**Hillarin (Hil) in Drosophila melanogaster**

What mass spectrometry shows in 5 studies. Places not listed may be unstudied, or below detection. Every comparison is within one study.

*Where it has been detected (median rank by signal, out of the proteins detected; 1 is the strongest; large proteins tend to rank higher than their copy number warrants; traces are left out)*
• larva  no. 2100 of 5100 (2 studies, 2000 to 2200)
• prepupa  no. 2700 of 6900 (1 study)
• head  no. 2800 of 5300 (3 studies, 610 to 3000)